# JAL4 – Jacalin-related lectin 4, Arabidopsis thaliana

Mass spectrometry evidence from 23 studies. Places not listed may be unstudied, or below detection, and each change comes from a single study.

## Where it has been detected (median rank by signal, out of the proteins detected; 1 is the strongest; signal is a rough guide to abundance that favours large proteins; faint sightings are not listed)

• seed  rank 1500 of 4600 (2 studies, 940 to 2000)
• seedling  rank 1600 of 4700 (11 studies, middle half 970 to 2400)
• shoot  rank 3400 of 6100 (2 studies, 3300 to 3500)
• whole plant  rank 3000 of 4700 (2 studies, 2800 to 3200)
• root  rank 4000 of 7300 (2 studies, 3100 to 4800)

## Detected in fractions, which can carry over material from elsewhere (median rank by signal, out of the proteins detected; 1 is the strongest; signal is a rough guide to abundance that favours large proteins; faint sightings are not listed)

• root, plasma membrane  rank 450 of 4800 (1 study)

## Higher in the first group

• 26 h vs 6 h after imbibition, in seeds of Arabidopsis thaliana Col-0: 4.3-fold (n=3)
• imbibed (48 h) vs after-ripened seeds, monosomal fraction, in seeds of Arabidopsis thaliana accession Col-0: 12-fold (n=3)
• imbibed (48 h) vs freshly harvested seeds, polysomal fraction, in seeds of Arabidopsis thaliana accession Col-0: 7-fold (n=3)
• imbibed (48 h) vs after-ripened seeds, monosomal fraction, in seeds of Arabidopsis thaliana accession Cvi-0: 2.2-fold (n=3)
• 150 mM NaCl for 2 days vs untreated, in Col-0, in seedlings of Arabidopsis thaliana Col-0: 2.3-fold (n=3)
• snap33-1 mutant vs wild type, in 12-day-old Arabidopsis thaliana seedlings: 2.2-fold (n=3)
• lon1-1 mutant vs wild type Col-0, in 8-day-old dark-grown seedlings of Arabidopsis thaliana: 1.9-fold (n=3)
• var1-1 mutant vs wild type, under cold stress at 12 °C, in whole Arabidopsis thaliana plants: 3.8-fold (n=3)
• proUBQ10::sfGFP-MfnG (OMY-producing) vs wild type, in shoots of 14-day-old Arabidopsis thaliana seedlings grown on MS Gelzan plates: 5.3-fold (n=3)
• carbon starvation vs control with carbon, in atg7 knockout, in Arabidopsis thaliana plants: 4.2-fold (n=4)
• carbon starvation vs control with carbon, in atg8 nine-gene mutant, in Arabidopsis thaliana plants: 2-fold (n=4)

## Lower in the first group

• Cvi-0 vs Col-0, imbibed seeds, monosomal fraction, in seeds of Arabidopsis thaliana accession Cvi-0 vs seeds of Arabidopsis thaliana accession Col-0: 3-fold (n=3)
• Cvi-0 vs Col-0, imbibed seeds, polysomal fraction, in seeds of Arabidopsis thaliana accession Cvi-0 vs seeds of Arabidopsis thaliana accession Col-0: 2.6-fold (n=3)
• 72 h white light vs 0 h (etiolated), in whole seedlings of Arabidopsis thaliana Col-0 grown 3 days in the dark: 1.6-fold (n=3)
• 96 h white light vs 0 h (etiolated), in whole seedlings of Arabidopsis thaliana Col-0 grown 3 days in the dark: 2.1-fold (n=3)

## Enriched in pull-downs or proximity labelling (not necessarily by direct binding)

• GFP-AGO1 pull-down vs Col-0 (no GFP) control pull-down, both after 1 h at 37°C, in anti-GFP pull-downs from Arabidopsis thaliana seedlings: 5.3-fold (n=4)